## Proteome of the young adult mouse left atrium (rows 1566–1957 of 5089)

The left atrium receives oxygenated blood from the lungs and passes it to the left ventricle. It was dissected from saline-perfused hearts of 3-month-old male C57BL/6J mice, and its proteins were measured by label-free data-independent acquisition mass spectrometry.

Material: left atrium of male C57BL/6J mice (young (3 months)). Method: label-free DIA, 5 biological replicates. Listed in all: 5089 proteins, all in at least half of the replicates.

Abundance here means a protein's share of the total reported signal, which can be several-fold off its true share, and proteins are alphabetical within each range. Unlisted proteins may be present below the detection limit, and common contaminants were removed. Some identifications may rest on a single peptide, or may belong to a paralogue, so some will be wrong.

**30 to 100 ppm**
- Aarsd1
- Abhd10
- Aimp2
- Ampd3
- Ankrd1
- Anpep
- Anxa3
- Ap3b1
- Arl2
- Arpc1a
- Arpp19
- Bpgm
- C4b
- Cacybp
- Carnmt1
- Ccdc127
- Ccdc51
- Cd200
- Cdh13
- Cds2
- Cisd2
- Cmc2
- Col5a2
- Cox20
- Crip1
- Csad
- Cul1
- Cul3
- Czib
- Dag1
- Dctn4
- Ddx17
- Dhx15
- Dnm1
- Dpp3
- Dpp4
- Drg2
- Dync1li2
- Dynlt3
- Emc1
- Emc2
- Emc4
- Erap1
- Ergic1
- Farsa
- Fbln1
- Fdxr
- Flnb
- Fmo1
- Galk1
- Get4
- Gfm2
- Gfus
- Gls
- Gnb3
- Gnpda1
- Gpm6a
- Grpel1
- H2bc7/H2bc14/H2bc3/…
- Herc4
- Hint2
- Htatip2
- Huwe1
- Ilf3
- Impa2
- Impdh2
- Inhca
- Isg15
- Itga6
- Itpr3
- Lias
- Lpcat3
- Lyrm7
- Maip1
- Mapkapk2
- Mcat
- Mob1b/Mob1a
- Mpv17
- Mrpl19
- Mrpl39
- Mrps17
- Mrps33
- Mtfr1l
- Mydgf
- Myo1d
- Ndufaf2
- Nubpl
- Osbpl9
- Otub1
- Oxa1l
- P4ha1
- Pabpn1
- Pcnp
- Pdlim4
- Pecam1
- Pmpcb
- Pnpt1
- Ppp1r3a
- Psmd4
- Psmd8
- Psme1
- Purb
- Q8WUR0 Protein C19orf12 homolog
- Rab22a
- Rab5b
- Rbpms
- Rock2
- Rps14
- Rps5
- S100a13
- Samhd1
- Scrn3
- Sec23ip
- Serpinb2
- Slc30a9
- Slk
- Sptb
- Srp9
- Stat3
- Stub1
- Tcap
- Tma7
- Tmem223
- Tnni3k
- Tns2
- Tomm34
- Usp15
- Vta1
- Xirp2
- Xpnpep1
- Ybx3

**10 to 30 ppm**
- Acy3
- Adck1
- Adhfe1
- Adrm1
- Afdn
- Aldoc
- Alyref
- Ank3
- Ap1g1
- Api5
- Arf4
- Arfgap2
- Armc10
- Asb2
- Asl
- Atp2b4
- Atp4a
- Atp6v1b2
- Blmh
- Blvrb
- Bnip1
- Brox
- C1qbp
- Camk1
- Camk2g
- Capn8
- Capns1
- Carhsp1
- Casp6
- Cbr3
- Cd38
- Cd47
- Cd81
- Cdc5l
- Cdh5
- Chchd6
- Chd4
- Chmp1a
- Chmp2a
- Ckap5
- Clasp1
- Clic1
- Clpx
- Cmas
- Cmpk1
- Coasy
- Copg2
- Cops5
- Coq4
- Cox6a2
- Cpsf6
- Creld1
- Csnk2a1
- Ctsz
- Cul4a
- Cyb5b
- Cyct
- Cyfip1
- Cyrib
- D17h6s53e
- Dars2
- Dnajc28
- Dnajc30
- Dtymk
- Ecm1
- Eftud2
- Emc6
- Emilin1
- Epb41
- Epdr1
- Erlin2
- F10
- Faf2
- FAM120A
- Fbxo40
- Fbxo6
- Fhod3
- Fkbp5
- Flii
- Fmo5
- Foxred1
- Ftl1
- Fyco1
- G3bp2
- G6pdx
- Gar1
- Gatb
- Get3
- Gja1
- Gmppa
- Gmppb
- Gpam
- Gpc4
- Gpx7
- Grb14
- Gstp1/Gstp2
- Gstt3
- Gtf2i
- Gucy1a1
- Guf1
- Guk1
- Hars2
- Hcfc1
- Hm13
- Hmga1
- Hnrnpdl
- Hnrnpul1
- Hnrnpul2
- Hsd17b12
- Hspa12a
- Hspbp1
- Iigp1
- Inppl1
- Ist1
- Itih1
- Ivns1abp
- Kif13a
- Krt7
- Lactb2
- Lama4
- Lamp2
- Ldah
- Lemd2
- Lsm6
- Lyrm9
- Magt1
- Map1b
- Map2k4
- Map2k6
- Mecp2
- Mfn2
- Mlf1
- Mospd1
- Mrpl1
- Mrpl13
- Mrpl16
- Mrpl2
- Mrpl21
- Mrpl24
- Mrps18a
- Mrps26
- Mtarc2
- Mtco1
- Myh10
- Myl1
- Naga
- Napa
- Ndufaf1
- Ndufaf6
- Ndufaf7
- Nfia
- Nherf2
- Nomo1
- Nop10
- Nop56
- Nt5c1a
- Nudt13
- Nudt19
- Nudt7
- Nudt8
- Obsl1
- P01786 Ig heavy chain V region MOPC 47A
- Parva
- Parvb
- Pck2
- Pcyt2
- Pdlim1
- Pecr
- Pgm2
- Phyh
- Picalm
- Pigs
- Pin1
- Plin1
- Plin2
- Pmm2
- Podn
- Ppic
- Ppox
- Ppp1r13l
- Ppp2r5a
- Ppp2r5c
- Praf2
- Prkag2
- Prkg1
- Prkra
- Prodh
- Prxl2a
- Psmb4
- Psmb8
- Ptgfrn
- Ptpa
- Q8VE95 UPF0598 protein C8orf82 homolog
- Qrsl1
- Rab3b
- Rab3d
- Rabac1
- Rabgap1l
- Raly
- Rars2
- Rbm14
- Rcc1
- Rdh13
- Rfk
- Rmnd1
- Rnf123
- Rnps1
- Rps6ka3
- Rufy1
- Sap18
- Scamp4
- Scfd1
- Sec13
- Sec62
- Selenop
- Serpinb1a
- Sf3a2
- Sf3b1
- Sf3b6
- Sik3
- Slc25a10
- Slc25a46
- Slc29a1
- Slc35f6
- Smap2
- Smarca5
- Smpd2
- Sncg
- Snrnp40
- Snx27
- Snx6
- Srpra
- Srrt
- Srsf4
- Ssb
- Ssr4
- Stt3a
- Stx8
- Stxbp3
- Suox
- Tapbp
- Thop1
- Timm9
- Tjp1
- Tmem177
- Tmem35a
- Tmx4
- Tollip
- Tomm40l
- Top2b
- Trabd
- Uba2
- Ubap2l
- Ubfd1
- Ubr4
- Ucp3
- Uqcc5
- Vamp8
- Vps25
- Yars2
- Zyx